# CTP synthase (pyrG), Bacillus subtilis

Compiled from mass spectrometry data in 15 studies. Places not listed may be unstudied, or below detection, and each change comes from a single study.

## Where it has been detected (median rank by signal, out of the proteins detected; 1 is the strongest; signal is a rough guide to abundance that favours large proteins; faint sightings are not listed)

  spores | no. 140 of 1500 (2 studies, 110 to 160)
  pellicle biofilm | no. 180 of 2500 (1 study)
  cultured cells | no. 170 of 1600 (9 studies, middle half 65 to 260)
  spores and germinating cells | no. 250 of 1500 (1 study)

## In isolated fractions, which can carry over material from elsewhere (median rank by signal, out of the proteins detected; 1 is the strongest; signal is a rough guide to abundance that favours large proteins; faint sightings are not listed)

  cultured cells, soluble fraction | no. 110 of 1700 (1 study)
  cultured cells, cytosol | no. 260 of 930 (2 studies, 230 to 290)

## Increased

  ymcA deletion vs wild type, late exponential phase [Bacillus subtilis 168 cells grown in LB]: 2x (n=4)
  ymcA deletion vs (p)ppGpp0 parent, late exponential phase [Bacillus subtilis 168 cells grown in LB]: 1.5x (n=4)

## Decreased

  3% ethanol (60 min) vs untreated [Bacillus subtilis PY79 wild-type cells]: 1.7x (n=3)
  3% ethanol (60 min) vs untreated, in stressosome deletion strain [Bacillus subtilis PY79 cells with clean deletion of rsbRA-rsbS and all other stressosome components]: 1.9x (n=3)
  3% ethanol (60 min) vs untreated, in rsbRA/rsbS stop-codon strain [Bacillus subtilis PY79 cells with stop codons in rsbRA and rsbS and deletion of other stressosome components]: 1.7x (n=3)
  30 min at 54 °C vs before heat shock, wild type [Bacillus subtilis cultures grown in LB medium at 37 °C]: 2x (n=3)
  60 min at 54 °C vs before heat shock, wild type [Bacillus subtilis cultures grown in LB medium at 37 °C]: 2.1x (n=3)
  60 min at 54 °C vs before heat shock, ymcA deletion [Bacillus subtilis cultures grown in LB medium at 37 °C]: 1.9x (n=3)
  transition phase vs late exponential phase, wild type [Bacillus subtilis 168 cells grown in LB]: 1.8x (n=4)
  20 h vs 8 h of biofilm growth [pellicle biofilm of Bacillus subtilis NCIB 3610]: 1.5x (n=3)
  32 h vs 8 h of biofilm growth [pellicle biofilm of Bacillus subtilis NCIB 3610]: 1.5x (n=3)